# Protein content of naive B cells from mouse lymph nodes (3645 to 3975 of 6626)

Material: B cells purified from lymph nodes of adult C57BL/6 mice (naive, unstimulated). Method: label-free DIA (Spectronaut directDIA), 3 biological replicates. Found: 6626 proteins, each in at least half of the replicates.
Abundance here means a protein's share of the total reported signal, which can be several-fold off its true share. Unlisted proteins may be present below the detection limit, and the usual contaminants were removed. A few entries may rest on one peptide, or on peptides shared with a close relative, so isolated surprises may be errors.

3645. Atp6ap1 V-type proton ATPase subunit S1 [12 ppm]
3646. Lrrc8c Volume-regulated anion channel subunit LRRC8C [12 ppm]
3647. Smg6 Telomerase-binding protein EST1A [12 ppm]
3648. Rpf1 Ribosome production factor 1 [12 ppm]
3649. Ppp6r2 Serine/threonine-protein phosphatase 6 regulatory subunit 2 [12 ppm]
3650. Iqgap2 Ras GTPase-activating-like protein IQGAP2 [12 ppm]
3651. Nfyb Nuclear transcription factor Y subunit beta [12 ppm]
3652. Phykpl 5-phosphohydroxy-L-lysine phospho-lyase [12 ppm]
3653. Lsm12 Protein LSM12 [12 ppm]
3654. Stam2 Signal transducing adapter molecule 2 [12 ppm]
3655. Echdc1 Ethylmalonyl-CoA decarboxylase [12 ppm]
3656. Mtmr12 Myotubularin-related protein 12 [12 ppm]
3657. Llph Protein LLP homolog [12 ppm]
3658. Emc8 ER membrane protein complex subunit 8 [12 ppm]
3659. Lamtor3 Ragulator complex protein LAMTOR3 [12 ppm]
3660. Pom121 Nuclear envelope pore membrane protein POM 121 [12 ppm]
3661. Znf800 Zinc finger protein 800 [12 ppm]
3662. Scyl3 Protein-associating with the carboxyl-terminal domain of ezrin [12 ppm]
3663. Rif1 Telomere-associated protein RIF1 [12 ppm]
3664. Zfp292 Zinc finger protein 292 [12 ppm]
3665. Ccdc90b Coiled-coil domain-containing protein 90B, mitochondrial [12 ppm]
3666. Nudt2 Bis(5'-nucleosyl)-tetraphosphatase [asymmetrical] [12 ppm]
3667. Aim2 Interferon-inducible protein AIM2 [12 ppm]
3668. Tdp1 Tyrosyl-DNA phosphodiesterase 1 [12 ppm]
3669. Ctdspl2 CTD small phosphatase-like protein 2 [12 ppm]
3670. Abhd11 sn-1-specific diacylglycerol lipase ABHD11 [12 ppm]
3671. Nom1 Nucleolar MIF4G domain-containing protein 1 [12 ppm]
3672. Mast4 Microtubule-associated serine/threonine-protein kinase 4 [12 ppm]
3673. Pot1 Protection of telomeres protein 1 [12 ppm]
3674. Arl2 ADP-ribosylation factor-like protein 2 [12 ppm]
3675. Ube2q1 Ubiquitin-conjugating enzyme E2 Q1 [12 ppm]
3676. Nsun5 28S rRNA (cytosine-C(5))-methyltransferase [12 ppm]
3677. Wdr73 Integrator complex assembly factor WDR73 [12 ppm]
3678. Arrb2 Beta-arrestin-2 [12 ppm]
3679. Fbxl8 F-box/LRR-repeat protein 8 [12 ppm]
3680. Vrk2 Serine/threonine-protein kinase VRK2 [12 ppm]
3681. Scfd2 Sec1 family domain-containing protein 2 [11 ppm]
3682. Haus6 Q6HAUS augmin-like complex, subunit 6 [11 ppm]
3683. Il4r Interleukin-4 receptor subunit alpha [11 ppm]
3684. Cwf19l2 CWF19-like protein 2 [11 ppm]
3685. Vps50 Syndetin [11 ppm]
3686. Evi2b Protein EVI2B [11 ppm]
3687. Gcdh Glutaryl-CoA dehydrogenase, mitochondrial [11 ppm]
3688. Atp6v1d V-type proton ATPase subunit D [11 ppm]
3689. Faim Fas apoptotic inhibitory molecule 1 [11 ppm]
3690. Kyat3 Kynurenine--oxoglutarate transaminase 3 [11 ppm]
3691. Ptk2 Focal adhesion kinase 1 [11 ppm]
3692. Ptpn7 Tyrosine-protein phosphatase non-receptor type 7 [11 ppm]
3693. Med24 Mediator of RNA polymerase II transcription subunit 24 [11 ppm]
3694. Riok1 Serine/threonine-protein kinase RIO1 [11 ppm]
3695. Atp5mj ATP synthase F(0) complex subunit j, mitochondrial [11 ppm, seen in 2 of 3]
3696. Irf2bp1 Interferon regulatory factor 2-binding protein 1 [11 ppm]
3697. Mapk9 Mitogen-activated protein kinase 9 [11 ppm]
3698. Ralgapb Ral GTPase-activating protein subunit beta [11 ppm]
3699. Twf1 Twinfilin-1 [11 ppm]
3700. Dtd1 D-aminoacyl-tRNA deacylase 1 [11 ppm]
3701. Pon2 Serum paraoxonase/arylesterase 2 [11 ppm]
3702. H2-T23 H-2 class I histocompatibility antigen, D-37 alpha chain [11 ppm]
3703. Gpatch11 G patch domain-containing protein 11 [11 ppm]
3704. Dennd5b DENN domain-containing protein 5B [11 ppm]
3705. Dennd1b DENN domain-containing protein 1B [11 ppm]
3706. Commd9 COMM domain-containing protein 9 [11 ppm]
3707. Dennd10 DENN domain-containing protein 10 [11 ppm]
3708. Epc1 Enhancer of polycomb homolog 1 [11 ppm]
3709. Chp1 Calcineurin B homologous protein 1 [11 ppm]
3710. Ampd3 AMP deaminase 3 [11 ppm]
3711. Fhip2a FHF complex subunit HOOK interacting protein 2A [11 ppm]
3712. Fbxw11 F-box/WD repeat-containing protein 11 [11 ppm]
3713. Trim56 E3 ubiquitin-protein ligase TRIM56 [11 ppm]
3714. Marchf5 E3 ubiquitin-protein ligase MARCHF5 [11 ppm]
3715. Dhps Deoxyhypusine synthase [11 ppm]
3716. Stub1 E3 ubiquitin-protein ligase CHIP [11 ppm]
3717. Dennd4c DENN domain-containing protein 4C [11 ppm]
3718. Sgpp1 Sphingosine-1-phosphate phosphatase 1 [11 ppm]
3719. Mapkapk3 MAP kinase-activated protein kinase 3 [11 ppm]
3720. Slc25a22 Mitochondrial glutamate carrier 1 [11 ppm]
3721. Rbm38 RNA-binding protein 38 [11 ppm]
3722. Brd1 Bromodomain-containing protein 1 [11 ppm]
3723. Aaas Aladin [11 ppm]
3724. Patl1 Protein PAT1 homolog 1 [11 ppm]
3725. Kansl2 KAT8 regulatory NSL complex subunit 2 [11 ppm]
3726. Entpd5 Ectonucleoside triphosphate diphosphohydrolase 5 [11 ppm]
3727. Mrps34 Small ribosomal subunit protein mS34 [11 ppm]
3728. Mob1a MOB kinase activator 1A [11 ppm]
3729. rp9 Retinitis pigmentosa 9 protein homolog [11 ppm]
3730. Ccdc6 Coiled-coil domain-containing protein 6 [11 ppm]
3731. Tbcel Tubulin-specific chaperone cofactor E-like protein [11 ppm]
3732. Iscu Iron-sulfur cluster assembly enzyme ISCU [11 ppm]
3733. Gale UDP-glucose 4-epimerase [11 ppm]
3734. Acsl3 Fatty acid CoA ligase Acsl3 [11 ppm]
3735. Pip4p1 Type 1 phosphatidylinositol 4,5-bisphosphate 4-phosphatase [11 ppm]
3736. Ehmt1 Histone-lysine N-methyltransferase EHMT1 [11 ppm]
3737. Pwwp3a PWWP domain-containing DNA repair factor 3A [11 ppm]
3738. Vps13a Intermembrane lipid transfer protein VPS13A [11 ppm]
3739. Nucb2 Nucleobindin-2 [11 ppm]
3740. Poglut1 Protein O-glucosyltransferase 1 [11 ppm]
3741. Vav3 Guanine nucleotide exchange factor VAV3 [11 ppm]
3742. Rasal1 RasGAP-activating-like protein 1 [11 ppm]
3743. Prcc Q9Papillary Renal Cell carcinoma (Translocation-associated) [11 ppm]
3744. Imp3 U3 small nucleolar ribonucleoprotein protein IMP3 [11 ppm]
3745. Med16 Mediator of RNA polymerase II transcription subunit 16 [11 ppm]
3746. Dhx34 Probable ATP-dependent RNA helicase DHX34 [11 ppm]
3747. Mapk12 Mitogen-activated protein kinase 12 [11 ppm]
3748. Itpkb B2Kinase [11 ppm]
3749. Atg4b Cysteine protease ATG4B [11 ppm]
3750. Arid3a AT-rich interactive domain-containing protein 3A [11 ppm]
3751. Stn1 CST complex subunit STN1 [11 ppm]
3752. Usp11 Ubiquitin carboxyl-terminal hydrolase 11 [11 ppm]
3753. Ttc27 Tetratricopeptide repeat protein 27 [11 ppm]
3754. Cep43 Centrosomal protein 43 [11 ppm]
3755. Aamp J3Angio-associated migratory protein [11 ppm]
3756. Irak2 Interleukin-1 receptor-associated kinase-like 2 [11 ppm]
3757. Senp3 Sentrin-specific protease 3 [11 ppm]
3758. Actr1b Beta-centractin [11 ppm]
3759. Rprd1a Regulation of nuclear pre-mRNA domain-containing protein 1A [11 ppm]
3760. Timm23 Mitochondrial import inner membrane translocase subunit Tim23 [11 ppm]
3761. Borcs6 BLOC-1-related complex subunit 6 [11 ppm]
3762. Dusp3 Dual specificity protein phosphatase 3 [11 ppm]
3763. Memo1 Protein MEMO1 [11 ppm]
3764. Tor1b Torsin-1B [11 ppm]
3765. Pptc7 Protein phosphatase PTC7 homolog [11 ppm]
3766. Mphosph8 M-phase phosphoprotein 8 [11 ppm]
3767. Smad4 Mothers against decapentaplegic homolog 4 [11 ppm]
3768. Dynll2 Dynein light chain 2, cytoplasmic [11 ppm]
3769. Unk RING finger protein unkempt homolog [11 ppm]
3770. Haus5 HAUS augmin-like complex subunit 5 [11 ppm]
3771. Gcc2 GRIP and coiled-coil domain-containing protein 2 [11 ppm]
3772. Tars3 Threonine--tRNA ligase 2, cytoplasmic [11 ppm]
3773. Mrpl49 Large ribosomal subunit protein mL49 [11 ppm]
3774. Crat Carnitine O-acetyltransferase [11 ppm]
3775. Dut Deoxyuridine 5'-triphosphate nucleotidohydrolase [11 ppm]
3776. Imp4 U3 small nucleolar ribonucleoprotein protein IMP4 [11 ppm]
3777. Rtn3 Reticulon-3 [11 ppm]
3778. Gtf2e1 General transcription factor IIE subunit 1 [11 ppm]
3779. Recql5 ATP-dependent DNA helicase Q5 [11 ppm]
3780. Map2k6 Dual specificity mitogen-activated protein kinase kinase 6 [11 ppm]
3781. Snip1 Smad nuclear-interacting protein 1 [11 ppm]
3782. Stard5 StAR-related lipid transfer protein 5 [11 ppm]
3783. Q80WR5 UPF0688 protein C1orf174 homolog [11 ppm]
3784. Creld2 Protein disulfide isomerase Creld2 [11 ppm]
3785. Akr1e2 1,5-anhydro-D-fructose reductase [11 ppm, seen in 2 of 3]
3786. Commd4 COMM domain-containing protein 4 [11 ppm]
3787. Srpk2 SRSF protein kinase 2 [11 ppm]
3788. Synj2bp Synaptojanin-2-binding protein [11 ppm]
3789. Sdf2 Stromal cell-derived factor 2 [11 ppm]
3790. Nagk N-acetyl-D-glucosamine kinase [11 ppm]
3791. Csnk1d Casein kinase I isoform delta [11 ppm]
3792. Dcun1d5 DCN1-like protein 5 [11 ppm]
3793. Whr1 Winged helix repair factor 1 [11 ppm]
3794. Ces1d Carboxylesterase 1D [11 ppm]
3795. Cenpa Histone H3-like centromeric protein A [10 ppm]
3796. Mrpl1 Large ribosomal subunit protein uL1m [10 ppm]
3797. Crk Adapter molecule crk [10 ppm]
3798. Cbx8 Chromobox protein homolog 8 [10 ppm]
3799. Vamp8 Vesicle-associated membrane protein 8 [10 ppm]
3800. Tgfbi Transforming growth factor-beta-induced protein ig-h3 [10 ppm]
3801. Fbxo7 F-box only protein 7 [10 ppm]
3802. Lpgat1 Acyl-CoA:lysophosphatidylglycerol acyltransferase 1 [10 ppm]
3803. Qtrt2 Queuine tRNA-ribosyltransferase accessory subunit 2 [10 ppm]
3804. Ddah2 Putative hydrolase DDAH2 [10 ppm]
3805. Mrpl24 Large ribosomal subunit protein uL24m [10 ppm]
3806. Tapt1 Transmembrane anterior posterior transformation protein 1 [10 ppm]
3807. Wac WW domain-containing adapter protein with coiled-coil [10 ppm]
3808. Tk2 Thymidine kinase 2, mitochondrial [10 ppm]
3809. Rab6b Ras-related protein Rab-6B [10 ppm]
3810. Pars2 Probable proline--tRNA ligase, mitochondrial [10 ppm]
3811. Cog2 Conserved oligomeric Golgi complex subunit 2 [10 ppm]
3812. Bcas3 BCAS3 microtubule associated cell migration factor [10 ppm]
3813. Ogg1 N-glycosylase/DNA lyase [10 ppm]
3814. Thoc7 THO complex subunit 7 homolog [10 ppm]
3815. Nfu1 NFU1 iron-sulfur cluster scaffold homolog, mitochondrial [10 ppm]
3816. Mrpl41 Large ribosomal subunit protein mL41 [10 ppm]
3817. Kansl1 KAT8 regulatory NSL complex subunit 1 [10 ppm]
3818. Ifit1 Antiviral innate immune response effector IFIT1 [10 ppm]
3819. Klhl14 Kelch-like protein 14 [10 ppm]
3820. Taf7 Transcription initiation factor TFIID subunit 7 [10 ppm]
3821. Ampd2 AMP deaminase 2 [10 ppm]
3822. Ddx49 Probable ATP-dependent RNA helicase DDX49 [10 ppm]
3823. Parp4 Protein mono-ADP-ribosyltransferase PARP4 [10 ppm]
3824. Sell L-selectin [10 ppm]
3825. Rbm12b2 RNA-binding protein 12B-B [10 ppm]
3826. Mpp7 MAGUK p55 subfamily member 7 [10 ppm]
3827. Flot2 Flotillin-2 [10 ppm]
3828. Cic Protein capicua homolog [10 ppm]
3829. Taf5l TAF5-like RNA polymerase II p300/CBP-associated factor-associated factor 65 kDa subunit 5L [10 ppm]
3830. Mtco1 Cytochrome c oxidase subunit 1 [10 ppm]
3831. Stmn1 Stathmin [10 ppm]
3832. Letmd1 LETM1 domain-containing protein 1 [10 ppm]
3833. Dnajc5 DnaJ homolog subfamily C member 5 [10 ppm]
3834. Tssc4 U5 small nuclear ribonucleoprotein TSSC4 [10 ppm]
3835. Pakap PALM2-AKAP2 fusion protein [10 ppm]
3836. Acot7 Cytosolic acyl coenzyme A thioester hydrolase [10 ppm]
3837. Ndufaf2 NADH dehydrogenase [ubiquinone] 1 alpha subcomplex assembly factor 2 [10 ppm]
3838. Ndufaf3 NADH dehydrogenase [ubiquinone] 1 alpha subcomplex assembly factor 3 [10 ppm]
3839. Mpg DNA-3-methyladenine glycosylase [10 ppm]
3840. Mcu Calcium uniporter protein, mitochondrial [10 ppm]
3841. Tacc1 Transforming acidic coiled-coil-containing protein 1 [10 ppm]
3842. Tmem160 Transmembrane protein 160 [10 ppm]
3843. Hsf1 Heat shock factor protein 1 [10 ppm]
3844. Ivns1abp Influenza virus NS1A-binding protein homolog [10 ppm]
3845. Pip5k1c Phosphatidylinositol 4-phosphate 5-kinase type-1 gamma [10 ppm]
3846. Ghitm Growth hormone-inducible transmembrane protein [10 ppm]
3847. Aamdc Mth938 domain-containing protein [10 ppm]
3848. Ibtk Inhibitor of Bruton tyrosine kinase [10 ppm]
3849. Cst3 Cystatin-C [10 ppm]
3850. Wdr48 WD repeat-containing protein 48 [10 ppm]
3851. Hira Protein HIRA [10 ppm]
3852. Nrde2 Nuclear exosome regulator NRDE2 [10 ppm]
3853. Clk3 Dual specificity protein kinase CLK3 [10 ppm]
3854. Gnl3l Guanine nucleotide-binding protein-like 3-like protein [10 ppm]
3855. Actr8 Actin-related protein 8 [10 ppm]
3856. Hps5 BLOC-2 complex member HPS5 [10 ppm]
3857. Nxt1 NTF2-related export protein 1 [10 ppm]
3858. Ube2e1 Ubiquitin-conjugating enzyme E2 E1 [10 ppm]
3859. Adap1 E9ArfGAP with dual PH domains 1 [10 ppm]
3860. Parp10 Protein mono-ADP-ribosyltransferase PARP10 [10 ppm]
3861. Dolpp1 Dolichyldiphosphatase 1 [10 ppm, seen in 2 of 3]
3862. Naglu Naglu [10 ppm]
3863. P2rx4 P2X purinoceptor 4 [10 ppm]
3864. Thap12 52 kDa repressor of the inhibitor of the protein kinase [10 ppm]
3865. Fbxo38 F-box only protein 38 [10 ppm]
3866. Suds3 Sin3 histone deacetylase corepressor complex component SDS3 [10 ppm]
3867. Trappc1 Trafficking protein particle complex subunit 1 [10 ppm]
3868. Runx3 Runt-related transcription factor 3 [10 ppm]
3869. Mfge8 Lactadherin [10 ppm]
3870. Hip1 Huntingtin-interacting protein 1 [10 ppm]
3871. Lmf2 Lipase maturation factor 2 [10 ppm]
3872. Arl3 ADP-ribosylation factor-like protein 3 [9.9 ppm]
3873. Wwp2 NEDD4-like E3 ubiquitin-protein ligase WWP2 [9.9 ppm]
3874. Cyp20a1 Cytochrome P450 20A1 [9.9 ppm]
3875. Armc1 Armadillo repeat-containing protein 1 [9.9 ppm]
3876. Inpp5b Type II inositol 1,4,5-trisphosphate 5-phosphatase [9.9 ppm]
3877. Serpinb9 Leukocyte elastase inhibitor [9.9 ppm]
3878. Prkab1 5'-AMP-activated protein kinase subunit beta-1 [9.9 ppm]
3879. Sdhd Succinate dehydrogenase [ubiquinone] cytochrome b small subunit, mitochondrial [9.9 ppm]
3880. Mrpl13 Large ribosomal subunit protein uL13m [9.9 ppm]
3881. Znf740 Zinc finger protein 740 [9.9 ppm]
3882. Rrp15 RRP15-like protein [9.9 ppm]
3883. Colgalt1 Procollagen galactosyltransferase 1 [9.9 ppm]
3884. Ncln BOS complex subunit NCLN [9.9 ppm]
3885. Hint2 Adenosine 5'-monophosphoramidase HINT2 [9.9 ppm]
3886. Mrpl22 Large ribosomal subunit protein uL22m [9.9 ppm]
3887. Mob3c MOB kinase activator 3C [9.9 ppm, seen in 2 of 3]
3888. Rttn Rotatin [9.9 ppm]
3889. Mrpl2 Large ribosomal subunit protein uL2m [9.9 ppm]
3890. Cwc25 Pre-mRNA-splicing factor CWC25 homolog [9.9 ppm]
3891. Diaph2 Protein diaphanous homolog 2 [9.9 ppm]
3892. Tbc1d10a TBC1 domain family member 10A [9.9 ppm]
3893. Trmt112 Multifunctional methyltransferase subunit TRM112-like protein [9.9 ppm]
3894. Dcaf11 DDB1- and CUL4-associated factor 11 [9.8 ppm]
3895. Ano6 Anoctamin-6 [9.8 ppm]
3896. Trmt11 tRNA (guanine(10)-N(2))-methyltransferase TRMT11 [9.8 ppm]
3897. Card6 E9Caspase recruitment domain family, member 6 [9.8 ppm]
3898. Lztfl1 Leucine zipper transcription factor-like protein 1 [9.8 ppm]
3899. Gbp5 Guanylate-binding protein 5 [9.8 ppm]
3900. Lrrk1 Leucine-rich repeat serine/threonine-protein kinase 1 [9.8 ppm]
3901. Bcl7c B-cell CLL/lymphoma 7 protein family member C [9.8 ppm]
3902. Casp2 Caspase-2 [9.8 ppm]
3903. Mtm1 Myotubularin [9.8 ppm]
3904. Nabp2 SOSS complex subunit B1 [9.8 ppm]
3905. Pgs1 CDP-diacylglycerol--glycerol-3-phosphate 3-phosphatidyltransferase, mitochondrial [9.8 ppm]
3906. Tcf20 Transcription factor 20 [9.8 ppm]
3907. Tent4b Terminal nucleotidyltransferase 4B [9.8 ppm]
3908. Nop53 Ribosome biogenesis protein NOP53 [9.7 ppm]
3909. Uchl1 Ubiquitin carboxyl-terminal hydrolase isozyme L1 [9.7 ppm]
3910. Bckdha 2-oxoisovalerate dehydrogenase subunit alpha, mitochondrial [9.7 ppm]
3911. Timm9 Mitochondrial import inner membrane translocase subunit Tim9 [9.7 ppm]
3912. Isca2 Iron-sulfur cluster assembly 2 homolog, mitochondrial [9.7 ppm]
3913. Baz2a Bromodomain adjacent to zinc finger domain protein 2A [9.7 ppm]
3914. Mrpl16 Large ribosomal subunit protein uL16m [9.7 ppm]
3915. Commd2 COMM domain-containing protein 2 [9.7 ppm]
3916. Mrpl58 Large ribosomal subunit protein mL62 [9.7 ppm]
3917. Cog7 Conserved oligomeric Golgi complex subunit 7 [9.7 ppm]
3918. Nsmce2 E3 SUMO-protein ligase NSE2 [9.7 ppm]
3919. Rpp38 Ribonuclease P protein subunit p38 [9.7 ppm]
3920. Kat5 Histone acetyltransferase KAT5 [9.7 ppm]
3921. Retreg3 Reticulophagy regulator 3 [9.7 ppm]
3922. Srpk1 SRSF protein kinase 1 [9.6 ppm]
3923. Cnot11 CCR4-NOT transcription complex subunit 11 [9.6 ppm]
3924. Idnk Probable gluconokinase [9.6 ppm]
3925. Nanp N-acylneuraminate-9-phosphatase [9.6 ppm]
3926. Hacd2 Very-long-chain (3R)-3-hydroxyacyl-CoA dehydratase 2 [9.6 ppm]
3927. Oas1a 2'-5'-oligoadenylate synthase 1A [9.6 ppm]
3928. Upf3b Q3UPF3 regulator of nonsense transcripts homolog B (yeast) [9.6 ppm]
3929. Rpl22l1 Ribosomal protein eL22-like 1 [9.6 ppm]
3930. Rgs19 Regulator of G-protein signaling 19 [9.6 ppm]
3931. Tab1 TGF-beta-activated kinase 1 and MAP3K7-binding protein 1 [9.6 ppm]
3932. Rps6kb2 Ribosomal protein S6 kinase beta-2 [9.6 ppm]
3933. Pus7l Pseudouridylate synthase PUS7L [9.6 ppm]
3934. Scnm1 Sodium channel modifier 1 [9.6 ppm]
3935. Maz Myc-associated zinc finger protein [9.6 ppm]
3936. Nob1 RNA-binding protein NOB1 [9.6 ppm]
3937. Taco1 Translational activator of cytochrome c oxidase 1 [9.6 ppm]
3938. Setd3 Actin-histidine N-methyltransferase [9.6 ppm]
3939. Git1 ARF GTPase-activating protein GIT1 [9.6 ppm]
3940. Emc7 Endoplasmic reticulum membrane protein complex subunit 7 [9.6 ppm]
3941. Mier1 Mesoderm induction early response protein 1 [9.5 ppm]
3942. P01644 Ig kappa chain V-V region HP R16.7 [9.5 ppm]
3943. Q8VE95 UPF0598 protein C8orf82 homolog [9.5 ppm]
3944. Myl4 Myosin light chain 4 [9.5 ppm]
3945. Gemin2 Gem-associated protein 2 [9.5 ppm]
3946. Trmt61a tRNA (adenine(58)-N(1))-methyltransferase catalytic subunit TRMT61A [9.5 ppm]
3947. Vamp7 Vesicle-associated membrane protein 7 [9.5 ppm]
3948. Chst3 Carbohydrate sulfotransferase 3 [9.5 ppm]
3949. Tmem106b Transmembrane protein 106B [9.5 ppm]
3950. Cyb5r1 NADH-cytochrome b5 reductase 1 [9.5 ppm]
3951. Q9CRC3 UPF0235 protein C15orf40 homolog [9.5 ppm]
3952. Dtnbp1 Dysbindin [9.5 ppm]
3953. Kdsr 3-ketodihydrosphingosine reductase [9.5 ppm]
3954. Nab2 NGFI-A-binding protein 2 [9.5 ppm]
3955. Ndufb8 NADH dehydrogenase [ubiquinone] 1 beta subcomplex subunit 8, mitochondrial [9.5 ppm]
3956. Tbc1d8b TBC1 domain family member 8B [9.4 ppm]
3957. Bicra BRD4-interacting chromatin-remodeling complex-associated protein [9.4 ppm]
3958. Haus1 HAUS augmin-like complex subunit 1 [9.4 ppm]
3959. Macrod1 ADP-ribose glycohydrolase MACROD1 [9.4 ppm]
3960. Trappc10 Trafficking protein particle complex subunit 10 [9.4 ppm]
3961. Snapin SNARE-associated protein Snapin [9.4 ppm]
3962. Dlg1 Disks large homolog 1 [9.4 ppm]
3963. Mafk Transcription factor MafK [9.4 ppm]
3964. Usf1 Upstream stimulatory factor 1 [9.4 ppm]
3965. Lars2 Probable leucine--tRNA ligase, mitochondrial [9.4 ppm]
3966. Spen Msx2-interacting protein [9.4 ppm]
3967. Snx15 Sorting nexin-15 [9.3 ppm]
3968. Nacc1 Nucleus accumbens-associated protein 1 [9.3 ppm]
3969. Rxrb Retinoic acid receptor RXR-beta [9.3 ppm]
3970. Rubcnl Protein associated with UVRAG as autophagy enhancer [9.3 ppm]
3971. Bcap29 B-cell receptor-associated protein 29 [9.3 ppm]
3972. Paip1 Polyadenylate-binding protein-interacting protein 1 [9.3 ppm]
3973. Emsy BRCA2-interacting transcriptional repressor EMSY [9.3 ppm]
3974. Mtfr1l Mitochondrial fission regulator 1-like [9.3 ppm]
3975. Rab9a Ras-related protein Rab-9A [9.3 ppm]